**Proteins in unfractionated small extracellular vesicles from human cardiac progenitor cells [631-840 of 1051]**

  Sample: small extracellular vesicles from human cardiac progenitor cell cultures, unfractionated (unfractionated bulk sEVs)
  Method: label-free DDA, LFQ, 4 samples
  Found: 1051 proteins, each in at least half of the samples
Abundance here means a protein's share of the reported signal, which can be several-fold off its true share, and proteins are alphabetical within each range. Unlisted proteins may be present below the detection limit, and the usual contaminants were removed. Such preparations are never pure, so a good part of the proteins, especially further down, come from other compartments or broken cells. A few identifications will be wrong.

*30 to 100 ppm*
gene	protein_name	annotated_in
AKR1B1	Aldo-keto reductase family 1 member B1	cytoplasm
ANGPTL4	Angiopoietin-related protein 4	secreted and extracellular space
ARF6	ADP-ribosylation factor 6	cytoplasm and cytosol
ATP1B1	Sodium/potassium-transporting ATPase subunit beta-1	cell membrane and apical cell membrane
C1S	Complement C1s subcomponent	secreted and cell surface
CAPZA2	F-actin-capping protein subunit alpha-2	
CD99	CD99 antigen	membrane
CDC37	Hsp90 co-chaperone Cdc37	cytoplasm
CHMP2A	Charged multivesicular body protein 2a	late endosome membrane and nucleus
CNN2	Calponin-2	
COL8A1	Collagen alpha-1(VIII) chain	secreted and extracellular space
COPZ1	Coatomer subunit zeta-1	cytoplasm and Golgi
DLG1	Disks large homolog 1	cell membrane and basolateral cell membrane
DNAJB11	DnaJ homolog subfamily B member 11	endoplasmic reticulum
EEF1B2	Elongation factor 1-beta	
EEF1D	Elongation factor 1-delta	nucleus
EIF3A	Eukaryotic translation initiation factor 3 subunit A	cytoplasm
EIF3E	Eukaryotic translation initiation factor 3 subunit E	cytoplasm and nucleus
EIF3K	Eukaryotic translation initiation factor 3 subunit K	nucleus and cytoplasm
EIF3L	Eukaryotic translation initiation factor 3 subunit L	cytoplasm
EIF3M	Eukaryotic translation initiation factor 3 subunit M	cytoplasm
ESD	S-formylglutathione hydrolase	cytoplasm and cytoplasmic vesicle
ETF1	Eukaryotic peptide chain release factor subunit 1	cytoplasm
FLOT1	Flotillin-1	cell membrane and endosome
FMNL2	Formin-like protein 2	cytoplasm
GIPC1	PDZ domain-containing protein GIPC1	cytoplasm and membrane
GNAI1	Guanine nucleotide-binding protein G(i) subunit alpha-1	nucleus and cytoplasm
H3-7	Histone H3-7	nucleus and chromosome
HLA-C	HLA class I histocompatibility antigen, C alpha chain	cell membrane and endoplasmic reticulum
HRAS	GTPase HRas	cell membrane and Golgi
IGF2R	Cation-independent mannose-6-phosphate receptor	Golgi and endosome membrane
ILF2	Interleukin enhancer-binding factor 2	nucleus and nucleolus
IPO7	Importin-7	cytoplasm and nucleus
IPO9	Importin-9	cytoplasm and nucleus
LHFPL2	LHFPL tetraspan subfamily member 2 protein	membrane
LOXL1	Lysyl oxidase homolog 1	secreted and extracellular space
LTBP3	Latent-transforming growth factor beta-binding protein 3	secreted and extracellular space
LYPLA2	Acyl-protein thioesterase 2	cytoplasm
MAN2A1	Alpha-mannosidase 2	Golgi
MAPK1	Mitogen-activated protein kinase 1	cytoplasm and cytoskeleton
MPZL1	Myelin protein zero-like protein 1	membrane
MYL12A/MYL12B	Myosin regulatory light chain 12A	
NCKAP1	Nck-associated protein 1	cell membrane and cell projection
NME1	Nucleoside diphosphate kinase A	cytoplasm and nucleus
OCC1	Overexpressed in colon carcinoma 1 protein	
PDCD10	Programmed cell death protein 10	cytoplasm and Golgi
PRMT1	Protein arginine N-methyltransferase 1	nucleus and nucleoplasm
PSMD1	26S proteasome non-ATPase regulatory subunit 1	
PSMD14	26S proteasome non-ATPase regulatory subunit 14	
PSMD6	26S proteasome non-ATPase regulatory subunit 6	
PTGES3	Prostaglandin E synthase 3	cytoplasm
PTGR1	Prostaglandin reductase 1	cytoplasm
RAP1GDS1	Rap1 GTPase-GDP dissociation stimulator 1	cytoplasm and cytosol
RDX	Radixin	cell membrane and cytoplasm
RELN	Reelin	secreted and extracellular space
RPL21	Large ribosomal subunit protein eL21	cytoplasm and cytosol
RPL30	Large ribosomal subunit protein eL30	cytoplasm
RPL35A	Large ribosomal subunit protein eL33	cytoplasm
RPL36	Large ribosomal subunit protein eL36	cytoplasm and cytosol
RPL9	Large ribosomal subunit protein uL6	cytoplasm
RPLP2	Large ribosomal subunit protein P2	
RPS15A	Small ribosomal subunit protein uS8	cytoplasm and nucleus
STX4	Syntaxin-4	cell membrane and cell projection
TFPI	Tissue factor pathway inhibitor	secreted and microsome membrane
THBS4	Thrombospondin-4	endoplasmic reticulum and sarcoplasmic reticulum
UGP2	UTP--glucose-1-phosphate uridylyltransferase	cytoplasm
USP47	Ubiquitin carboxyl-terminal hydrolase 47	cytoplasm

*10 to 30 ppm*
symbol	description	annotated_in
ABCE1	ATP-binding cassette sub-family E member 1	cytoplasm and mitochondrion
ABI1	Abl interactor 1	cytoplasm and nucleus
ADAM17	Disintegrin and metalloproteinase domain-containing protein 17	cell membrane
ADSL	Adenylosuccinate lyase	
AHSA1	Activator of 90 kDa heat shock protein ATPase homolog 1	cytoplasm and cytosol
AIDA	Axin interactor, dorsalization-associated protein	
ALDH16A1	Aldehyde dehydrogenase family 16 member A1	
ANGPT1	Angiopoietin-1	secreted
ANO6	Anoctamin-6	cell membrane
AP2M1	AP-2 complex subunit mu	cell membrane and membrane
ARPC2	Actin-related protein 2/3 complex subunit 2	cytoplasm and cytoskeleton
ARPC3	Actin-related protein 2/3 complex subunit 3	cytoplasm and cytoskeleton
ATP2B1	Plasma membrane calcium-transporting ATPase 1	cell membrane and basolateral cell membrane
B4GALT3	Beta-1,4-galactosyltransferase 3	Golgi
B4GALT4	Beta-1,4-galactosyltransferase 4	Golgi and secreted
BLVRA	Biliverdin reductase A	cytoplasm and cytosol
CASK	Peripheral plasma membrane protein CASK	nucleus and cytoplasm
CAVIN1	Caveolae-associated protein 1	membrane and caveola
CD151	CD151 antigen	cell membrane
CD46	Membrane cofactor protein	cytoplasmic vesicle and secretory vesicle
CHMP4B	Charged multivesicular body protein 4b	cytoplasm and cytosol
CHMP5	Charged multivesicular body protein 5	cytoplasm and cytosol
CLTA	Clathrin light chain A	cytoplasmic vesicle membrane and membrane
CNRIP1	CB1 cannabinoid receptor-interacting protein 1	
COL4A5	Collagen alpha-5(IV) chain	secreted and extracellular space
COPE	Coatomer subunit epsilon	cytoplasm and Golgi
CRTAP	Cartilage-associated protein	secreted and extracellular space
CSRP1	Cysteine and glycine-rich protein 1	nucleus
CSTB	Cystatin-B	cytoplasm and nucleus
CTHRC1	Collagen triple helix repeat-containing protein 1	secreted and extracellular space
CXCL12	Stromal cell-derived factor 1	secreted
DARS1	Aspartate--tRNA ligase, cytoplasmic	cytoplasm and cytosol
DCTN1	Dynactin subunit 1	cytoplasm and cytoskeleton
DDX1	ATP-dependent RNA helicase DDX1	nucleus and cytoplasm
DSG2	Desmoglein-2	cell membrane and cell junction
EFCAB7	EF-hand calcium-binding domain-containing protein 7	cell projection and cilium membrane
EIF3H	Eukaryotic translation initiation factor 3 subunit H	cytoplasm
ELOC	Elongin-C	nucleus
F3	Tissue factor	membrane and secreted
FAM234A	Protein FAM234A	membrane
FARSB	Phenylalanine--tRNA ligase beta subunit	cytoplasm
FERMT3	Fermitin family homolog 3	cell projection and podosome
FHL2	Four and a half LIM domains protein 2	cytoplasm and nucleus
G3BP1	Ras GTPase-activating protein-binding protein 1	cytoplasm and cytosol
GALK1	Galactokinase	
GALNT2	Polypeptide N-acetylgalactosaminyltransferase 2	Golgi and secreted
GALNT6	Polypeptide N-acetylgalactosaminyltransferase 6	Golgi
GDF15	Growth/differentiation factor 15	secreted
GLO1	Lactoylglutathione lyase	
GMPPB	Mannose-1-phosphate guanylyltransferase catalytic subunit beta	cytoplasm
GMPS	GMP synthase [glutamine-hydrolyzing]	cytoplasm and cytosol
GNG10	Guanine nucleotide-binding protein G(I)/G(S)/G(O) subunit gamma-10	cell membrane
GOLGA7	Golgin subfamily A member 7	Golgi
GPS1	COP9 signalosome complex subunit 1	cytoplasm and nucleus
GRHPR	Glyoxylate reductase/hydroxypyruvate reductase	
GSTM3	Glutathione S-transferase Mu 3	cytoplasm
HSPA13	Heat shock 70 kDa protein 13	microsome and endoplasmic reticulum
HSPH1	Heat shock protein 105 kDa	cytoplasm
IGFBP7	Insulin-like growth factor-binding protein 7	secreted
ILF3	Interleukin enhancer-binding factor 3	nucleus and nucleolus
ITPA	Inosine triphosphate pyrophosphatase	cytoplasm
KARS1	Lysine--tRNA ligase	cytoplasm and cytosol
KIRREL1	Kin of IRRE-like protein 1	cell membrane
KPNA2	Importin subunit alpha-1	cytoplasm and nucleus
LIMS1	LIM and senescent cell antigen-like-containing domain protein 1	cell junction and focal adhesion
LIN7C	Protein lin-7 homolog C	cell membrane and basolateral cell membrane
MAN1A1	Mannosyl-oligosaccharide 1,2-alpha-mannosidase IA	Golgi
MDH1	Malate dehydrogenase, cytoplasmic	cytoplasm and cytosol
MGAT2	Alpha-1,6-mannosyl-glycoprotein 2-beta-N-acetylglucosaminyltransferase	Golgi
MITD1	MIT domain-containing protein 1	late endosome membrane and midbody
MMP1	Interstitial collagenase	secreted and extracellular space
MOXD1	DBH-like monooxygenase protein 1	endoplasmic reticulum
MYCT1	Myc target protein 1	nucleus
NCL	Nucleolin	nucleus and nucleolus
NEDD8	Ubiquitin-like protein NEDD8	nucleus
NF1	Neurofibromin	nucleus and nucleolus
NIT2	Omega-amidase NIT2	cytoplasm
P4HA1	Prolyl 4-hydroxylase subunit alpha-1	endoplasmic reticulum
PA2G4	Proliferation-associated protein 2G4	cytoplasm and nucleus
PACSIN3	Protein kinase C and casein kinase substrate in neurons protein 3	cytoplasm and cell membrane
PAK2	Serine/threonine-protein kinase PAK 2	cytoplasm and nucleus
PGD	6-phosphogluconate dehydrogenase, decarboxylating	cytoplasm
PGLS	6-phosphogluconolactonase	cytoplasm
PITPNB	Phosphatidylinositol transfer protein beta isoform	Golgi and endoplasmic reticulum
PLAU	Urokinase-type plasminogen activator	secreted
PLIN3	Perilipin-3	lipid droplet and endosome membrane
PLXND1	Plexin-D1	cell membrane and cell projection
PPP1CB	Serine/threonine-protein phosphatase PP1-beta catalytic subunit	cytoplasm and nucleus
PPP2CA/PPP2CB	Serine/threonine-protein phosphatase 2A catalytic subunit alpha isoform	cytoplasm and nucleus
PPT1	Palmitoyl-protein thioesterase 1	lysosome and secreted
PSAP	Prosaposin	lysosome and secreted
PSAT1	Phosphoserine aminotransferase	
PSMA5	Proteasome subunit alpha type-5	cytoplasm and nucleus
PSMB1	Proteasome subunit beta type-1	cytoplasm and nucleus
PSMC4	26S proteasome regulatory subunit 6B	cytoplasm and nucleus
PSMC6	26S proteasome regulatory subunit 10B	cytoplasm and nucleus
PSMD13	26S proteasome non-ATPase regulatory subunit 13	
PSME3	Proteasome activator complex subunit 3	nucleus and cytoplasm
PTPRA	Receptor-type tyrosine-protein phosphatase alpha	cell membrane and cell junction
PTPRK	Receptor-type tyrosine-protein phosphatase kappa	cell junction and adherens junction
PVR	Poliovirus receptor	cell membrane and secreted
PYGL	Glycogen phosphorylase, liver form	cytoplasm and cytosol
RAB23	Ras-related protein Rab-23	cell membrane and cytoplasm
RHEB	GTP-binding protein Rheb	endomembrane system and lysosome
RPL19	Large ribosomal subunit protein eL19	cytoplasm
RPS12	Small ribosomal subunit protein eS12	cytoplasm and nucleus
RPS17	Small ribosomal subunit protein eS17	cytoplasm and nucleus
RPS27L	Ribosomal protein eS27-like	
RUVBL1	RuvB-like 1	nucleus and nucleoplasm
SCAMP3	Secretory carrier-associated membrane protein 3	membrane
SEC22B	Vesicle-trafficking protein SEC22b	endoplasmic reticulum and Golgi
SEC31A	Protein transport protein Sec31A	cytoplasm and cytoplasmic vesicle
SEPTIN9	Septin-9	cytoplasm and cytoskeleton
SERPINF1	Pigment epithelium-derived factor	secreted and melanosome
SFRP1	Secreted frizzled-related protein 1	secreted
SH3BP4	SH3 domain-binding protein 4	membrane and clathrin-coated pit
SLC39A10	Zinc transporter ZIP10	cell membrane and apical cell membrane
SLC4A7	Sodium bicarbonate cotransporter 3	basolateral cell membrane and apical cell membrane
SLC7A11	Cystine/glutamate transporter	cell membrane and cell projection
SLC7A2	Cationic amino acid transporter 2	cell membrane
SLC7A5	Large neutral amino acids transporter small subunit 1	apical cell membrane and cell membrane
SRGAP2	SLIT-ROBO Rho GTPase-activating protein 2	cell membrane and cell projection
SRSF3	Serine/arginine-rich splicing factor 3	nucleus and cytoplasm
STIP1	Stress-induced-phosphoprotein 1	cytoplasm and nucleus
SYNCRIP/HNRNPR	Heterogeneous nuclear ribonucleoprotein Q	cytoplasm and microsome
TMED10	Transmembrane emp24 domain-containing protein 10	endoplasmic reticulum and Golgi
TNFRSF10B	Tumor necrosis factor receptor superfamily member 10B	membrane
TOM1	Target of Myb1 membrane trafficking protein	cytoplasm and endosome membrane
TOR1B	Torsin-1B	endoplasmic reticulum and nucleus
TSKU	Tsukushi	secreted
TSPAN5	Tetraspanin-5	cell membrane
TUBB2A	Tubulin beta-2A chain	cytoplasm and cytoskeleton
UBE2V1	Ubiquitin-conjugating enzyme E2 variant 1	nucleus
UCHL1	Ubiquitin carboxyl-terminal hydrolase isozyme L1	cytoplasm and endoplasmic reticulum
UGGT1	UDP-glucose:glycoprotein glucosyltransferase 1	endoplasmic reticulum
VASP	Vasodilator-stimulated phosphoprotein	cytoplasm and cytoskeleton
VPS35	Vacuolar protein sorting-associated protein 35	cytoplasm and membrane
VPS37C	Vacuolar protein sorting-associated protein 37C	late endosome membrane
VPS4A	Vacuolar protein sorting-associated protein 4A	late endosome membrane and midbody
VPS4B	Vacuolar protein sorting-associated protein 4B	late endosome membrane
VTA1	Vacuolar protein sorting-associated protein VTA1 homolog	cytoplasm and endosome membrane
XRCC5	X-ray repair cross-complementing protein 5	nucleus and nucleolus
YKT6	Synaptobrevin homolog YKT6	cytoplasm and cytosol